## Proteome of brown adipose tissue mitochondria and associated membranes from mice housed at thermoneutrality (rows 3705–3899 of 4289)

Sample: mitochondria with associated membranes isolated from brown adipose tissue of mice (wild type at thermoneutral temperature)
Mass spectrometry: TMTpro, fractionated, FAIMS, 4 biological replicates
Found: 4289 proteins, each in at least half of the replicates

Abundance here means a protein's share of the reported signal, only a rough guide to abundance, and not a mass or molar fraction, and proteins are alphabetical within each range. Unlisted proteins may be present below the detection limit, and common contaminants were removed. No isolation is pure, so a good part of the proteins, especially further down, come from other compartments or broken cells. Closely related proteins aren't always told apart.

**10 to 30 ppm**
Abcc9 – ATP-binding cassette sub-family C member 9 [P70170]
Acot4 – Peroxisomal succinyl-coenzyme A thioesterase [Q8BWN8]
Actb – Isoform of P60710, Actin, cytoplasmic 1 [E9Q5F4]
Aplp2 – Isoform of Q06335, Amyloid-like protein 2 [Q60709]
Arap1 – Arf-GAP with Rho-GAP domain, ANK repeat and PH domain-containing protein 1 [Q4LDD4]
Arfgap3 – ADP-ribosylation factor GTPase-activating protein 3 [Q9D8S3]
Arhgap26 – Rho GTPase-activating protein 26 [Q6ZQ82]
Arl6 – ADP-ribosylation factor-like protein 6 [O88848]
Atp5c1 – Isoform of Q91VR2, ATP synthase subunit gamma [A2AKU9]
Bicd2 – Protein bicaudal D homolog 2 [Q921C5]
Bola2 – BolA-like protein 2 [Q8BGS2]
Borcs5 – BLOC-1-related complex subunit 5 [Q9D920]
Bri3bp – BRI3-binding protein [Q8BXV2]
Camp – Cathelicidin antimicrobial peptide [P51437]
Camsap2 – Calmodulin-regulated spectrin-associated protein 2 [Q8C1B1]
Carhsp1 – Calcium-regulated heat stable protein 1 [Q9CR86]
Ccz1 – Vacuolar fusion protein CCZ1 homolog [Q8C1Y8]
Cdk6 – Cyclin-dependent kinase 6 [Q64261]
Chchd2 – Coiled-coil-helix-coiled-coil-helix domain-containing protein 2 [Q9D1L0]
Cnst – Consortin [Q8CBC4]
Coa5 – Cytochrome c oxidase assembly factor 5 [Q99M07]
Cog6 – Conserved oligomeric Golgi complex subunit 6 [Q8R3I3]
Cog7 – Conserved oligomeric Golgi complex subunit 7 [Q3UM29]
Commd5 – COMM domain-containing protein 5 [Q8R395]
Cpsf1 – Cleavage and polyadenylation specificity factor subunit 1 [Q9EPU4]
Cstf2t – Cleavage stimulation factor subunit 2 tau variant [Q8C7E9]
Ctdsp1 – Carboxy-terminal domain RNA polymerase II polypeptide A small phosphatase 1 [P58466]
Cwc25 – Pre-mRNA-splicing factor CWC25 homolog [Q9DBF7]
D17h6s53e – Uncharacterized protein C6orf47 homolog [Q9Z1R4]
D1Pas1 – Putative ATP-dependent RNA helicase Pl10 [P16381]
Dab2 – Disabled homolog 2 [P98078]
Dbh – Dopamine beta-hydroxylase [Q64237]
Ddx54 – ATP-dependent RNA helicase DDX54 [Q8K4L0]
Dgat2 – Diacylglycerol O-acyltransferase 2 [Q9DCV3]
Dhrs9 – Dehydrogenase/reductase SDR family member 9 [Q58NB6]
Dhx38 – RNA helicase [Q80X98]
Dnajb4 – DnaJ homolog subfamily B member 4 [Q9D832]
Dnase2 – Deoxyribonuclease-2-alpha [P56542]
Dock5 – Dedicator of cytokinesis protein 5 [B2RY04]
Drg2 – Developmentally-regulated GTP-binding protein 2 [Q9QXB9]
Dsn1 – Kinetochore-associated protein DSN1 homolog [Q9CYC5]
Ece1 – Endothelin-converting enzyme 1 [Q4PZA2]
Edc4 – Enhancer of mRNA-decapping protein 4 [Q3UJB9]
Egln1 – Egl nine homolog 1 [Q91YE3]
Eif2b3 – Eukaryotic translation initiation factor 2B, subunit 3 [B1AUN2]
Elovl6 – Very long chain fatty acid elongase 6 [Q920L5]
Emg1 – Ribosomal RNA small subunit methyltransferase NEP1 [O35130]
Epb41l5 – Band 4.1-like protein 5 [Q8BGS1]
Eps15 – Epidermal growth factor receptor substrate 15 [P42567]
Eps8l2 – Epidermal growth factor receptor kinase substrate 8-like protein 2 [Q99K30]
Exoc3 – Exocyst complex component 3 [Q6KAR6]
Exoc6b – Exocyst complex component 6B [A6H5Z3]
Exosc7 – Exosome complex exonuclease RRP42 [Q9D0M0]
F8 – Coagulation factor VIII [Q06194]
Far1 – Fatty acyl-CoA reductase 1 [Q922J9]
Fastkd1 – FAST kinase domain-containing protein 1, mitochondrial [Q6DI86]
Fcf1 – rRNA-processing protein FCF1 homolog [Q9CTH6]
Fcho2 – F-BAR domain only protein 2 [Q3UQN2]
Fnbp1l – Formin-binding protein 1-like [Q8K012]
Gak – Cyclin-G-associated kinase [Q99KY4]
Galnt5 – Polypeptide N-acetylgalactosaminyltransferase 5 [Q8C102]
Gnpnat1 – Glucosamine 6-phosphate N-acetyltransferase [Q9JK38]
Golim4 – Isoform of Q8BXA1, Golgi integral membrane protein 4 [D3YVW2]
Gpld1 – Phosphatidylinositol-glycan-specific phospholipase D [O70362]
Grb14 – Growth factor receptor-bound protein 14 [Q9JLM9]
Grk2 – Beta-adrenergic receptor kinase 1 [Q99MK8]
Gucy1a2 – Guanylate cyclase [F8VQK3]
Hmbs – Porphobilinogen deaminase [P22907]
Hmgcs1 – Hydroxymethylglutaryl-CoA synthase, cytoplasmic [Q8JZK9]
Igf1r – Insulin-like growth factor 1 receptor [Q60751]
Ikbkg – NF-kappa-B essential modulator [O88522]
Ints1 – Integrator complex subunit 1 [Q6P4S8]
Kdm1a – Lysine-specific histone demethylase 1A [Q6ZQ88]
Kel – Kell blood group glycoprotein homolog [Q9EQF2]
Kif11 – Kinesin-like protein KIF11 [Q6P9P6]
Kpna6 – Importin subunit alpha-7 [O35345]
Lratd2 – LRAT domain-containing 1 [D3YXJ5]
Lsm7 – U6 snRNA-associated Sm-like protein LSm7 [Q9CQQ8]
Ltn1 – E3 ubiquitin-protein ligase listerin [Q6A009]
Luzp1 – Leucine zipper protein 1 [Q8R4U7]
Ly6c1 – Lymphocyte antigen 6C1 [P0CW02]
Med15 – Mediator of RNA polymerase II transcription subunit 15 [Q924H2]
Met – Hepatocyte growth factor receptor [P16056]
Mettl14 – N(6)-adenosine-methyltransferase non-catalytic subunit METTL14 [Q3UIK4]
Msh6 – DNA mismatch repair protein Msh6 [P54276]
Mtm1 – Myotubularin [Q9Z2C5]
Myef2 – Myelin expression factor 2 [Q8C854]
Myo5c – Myosin VC [E9Q1F5]
Nacc1 – Nucleus accumbens-associated protein 1 [Q7TSZ8]
Naprt – Nicotinate phosphoribosyltransferase [Q8CC86]
Nav1 – Neuron navigator 1 [Q8CH77]
Nbeal2 – Neurobeachin-like protein 2 [Q6ZQA0]
Ncbp2 – Nuclear cap-binding protein subunit 2 [Q9CQ49]
Nelfa – Negative elongation factor A [Q8BG30]
Ngp – Neutrophilic granule protein [O08692]
Nherf1 – Na(+)/H(+) exchange regulatory cofactor NHE-RF1 [P70441]
Nos1ap – Carboxyl-terminal PDZ ligand of neuronal nitric oxide synthase protein [Q9D3A8]
Notch2 – Neurogenic locus notch homolog protein 2 [O35516]
Nt5dc2 – 5'-nucleotidase domain-containing 2 [A0A2I3BR81]
Osgepl1 – tRNA N6-adenosine threonylcarbamoyltransferase, mitochondrial [Q6PEB4]
P2rx5 – P2X purinoceptor 5 [Q91VE2]
Parn – Poly(A)-specific ribonuclease PARN [Q8VDG3]
Pcx – Isoform of Q05920, Pyruvate carboxylase [A0A494B912]
Pdcd11 – Protein RRP5 homolog [Q6NS46]
Pfdn4 – Prefoldin subunit 4 [Q3UWL8]
Pfdn6 – Prefoldin subunit 6 [Q03958]
Pgm2l1 – Glucose 1,6-bisphosphate synthase [Q8CAA7]
Phf5a – PHD finger-like domain-containing protein 5A [P83870]
Pip4p1 – Type 1 phosphatidylinositol 4,5-bisphosphate 4-phosphatase [Q3TWL2]
Pla2g4a – Cytosolic phospholipase A2 [P47713]
Pla2g7 – Platelet-activating factor acetylhydrolase [Q60963]
Plek – Pleckstrin [Q9JHK5]
Plek2 – Pleckstrin-2 [Q9WV52]
Pofut1 – GDP-fucose protein O-fucosyltransferase 1 [Q91ZW2]
Polr3f – DNA-directed RNA polymerase III subunit RPC6 [Q921X6]
Ppcs – Phosphopantothenate--cysteine ligase [Q8VDG5]
Ppil2 – RING-type E3 ubiquitin-protein ligase PPIL2 [Q9D787]
Ppp1r7 – Protein phosphatase 1 regulatory subunit 7 [Q3UM45]
Prrc1 – Protein PRRC1 [Q3UPH1]
Psmb10 – Proteasome subunit beta type-10 [O35955]
Psmd9 – 26S proteasome non-ATPase regulatory subunit 9 [Q9CR00]
Psme3ip1 – PSME3-interacting protein [Q91WE2]
Ptk2 – Focal adhesion kinase 1 [P34152]
QNG1 – Queuosine 5'-phosphate N-glycosylase/hydrolase [G3X8U3]
Qtrt2 – Queuine tRNA-ribosyltransferase accessory subunit 2 [B8ZXI1]
Rab27a – Ras-related protein Rab-27A [Q9ERI2]
Rabac1 – Prenylated Rab acceptor protein 1 [Q9Z0S9]
Rabl6 – Rab-like protein 6 [Q5U3K5]
Ralgapa1 – Ral GTPase-activating protein subunit alpha-1 [Q6GYP7]
Rbm3 – RNA-binding protein 3 [O89086]
Rbms1 – RNA-binding motif, single-stranded-interacting protein 1 [Q91W59]
Reep3 – Receptor expression-enhancing protein 3 [Q99KK1]
Rfc5 – Replication factor C subunit 5 [Q9D0F6]
Rint1 – RAD50-interacting protein 1 [Q8BZ36]
Rnaseh2a – Ribonuclease H2 subunit A [Q9CWY8]
Rnf113a1 – Ring finger protein 113A1 [Q8R3P8]
Rnf214 – RING finger protein 214 [Q8BFU3]
Rnf25 – E3 ubiquitin-protein ligase RNF25 [Q9QZR0]
Rnps1 – RNA-binding protein with serine-rich domain 1 [Q99M28]
Rps6ka5 – Ribosomal protein S6 kinase alpha-5 [Q8C050]
Rrm1 – Ribonucleoside-diphosphate reductase large subunit [P07742]
Rtkn – Rhotekin [Q8C6B2]
Safb2 – Scaffold attachment factor B2 [Q80YR5]
Scamp2 – Secretory carrier-associated membrane protein 2 [Q9ERN0]
Sdad1 – Protein SDA1 homolog [Q80UZ2]
Sdf2l1 – Stromal cell-derived factor 2-like protein 1 [Q9ESP1]
Sec11c – Signal peptidase complex catalytic subunit SEC11C [Q9D8V7]
Sec24d – Sec24-related gene family, member D (S. cerevisiae) [Q6NXL1]
Septin4 – Septin-4 [P28661]
Serinc3 – Serine incorporator 3 [Q9QZI9]
Sf3a2 – Isoform of Q62203, Splicing factor 3A subunit 2 [G3UVU2]
Sfxn3 – Sideroflexin-3 [Q91V61]
Shfl – Shiftless antiviral inhibitor of ribosomal frameshifting protein homolog [Q8CAK3]
Slc31a1 – High affinity copper uptake protein 1 [Q8K211]
Smad4 – Mothers against decapentaplegic homolog 4 [P97471]
Smap – Small acidic protein [Q9R0P4]
Snrnp40 – U5 small nuclear ribonucleoprotein 40 kDa protein [Q6PE01]
Spg21 – Maspardin [Q9CQC8]
Sptlc2 – Serine palmitoyltransferase 2 [P97363]
Sqstm1 – Sequestosome-1 [Q64337]
Srgap2 – SLIT-ROBO Rho GTPase-activating protein 2 [Q91Z67]
Stk11ip – Serine/threonine-protein kinase 11-interacting protein [Q3TAA7]
Sugp1 – SURP and G-patch domain-containing protein 1 [Q8CH02]
Sytl4 – Synaptotagmin-like protein 4 [Q9R0Q1]
Taf6 – Transcription initiation factor TFIID subunit 6 [Q62311]
Tapt1 – Transmembrane anterior posterior transformation protein 1 [Q4VBD2]
Tax1bp1 – Tax1-binding protein 1 homolog [Q3UKC1]
Tead1 – Isoform of P30051, Transcriptional enhancer factor TEF-1 [F6QIG2]
Tecpr1 – Tectonin beta-propeller repeat-containing protein 1 [Q80VP0]
Them6 – Protein THEM6 [Q80ZW2]
Thoc5 – THO complex subunit 5 homolog [Q8BKT7]
Tm6sf1 – Transmembrane 6 superfamily member 1 [P58749]
Tnpo3 – Transportin-3 [Q6P2B1]
Tom1 – Target of Myb1 membrane trafficking protein [O88746]
Tpsb2 – Tryptase beta-2 [P21845]
Trappc4 – Trafficking protein particle complex subunit 4 [Q9ES56]
Trip10 – Cdc42-interacting protein 4 [Q8CJ53]
Trmt5 – tRNA (guanine(37)-N(1))-methyltransferase [Q9D0C4]
Tspan15 – Tetraspanin-15 [F7BWT7]
Tubal3 – Tubulin alpha chain-like 3 [Q3UX10]
Ube2v2 – Ubiquitin-conjugating enzyme E2 variant 2 [Q9D2M8]
Ube4a – Ubiquitin conjugation factor E4 A [E9Q735]
Ubr5 – Isoform of Q80TP3, E3 ubiquitin-protein ligase UBR5 [A0A2I3BQS6]
Uchl5 – Ubiquitin carboxyl-terminal hydrolase isozyme L5 [Q9WUP7]
Uck2 – Uridine-cytidine kinase 2 [Q99PM9]
Upf3b – UPF3 regulator of nonsense transcripts homolog B (yeast) [Q3ULL6]
Usp19 – Ubiquitin carboxyl-terminal hydrolase 19 [Q3UJD6]
Utp11 – Probable U3 small nucleolar RNA-associated protein 11 [Q9CZJ1]
Utp14a – U3 small nucleolar RNA-associated protein 14 homolog A [Q640M1]
Vps28 – Vacuolar protein sorting-associated protein 28 homolog [Q9D1C8]
Vps51 – Vacuolar protein sorting-associated protein 51 homolog [Q3UVL4]
Wdr44 – WD repeat-containing protein 44 [Q6NVE8]
Wfs1 – Wolframin [P56695]
Xrn1 – 5'-3' exoribonuclease 1 [P97789]
Zc3h11a – Zinc finger CCCH domain-containing protein 11A [Q6NZF1]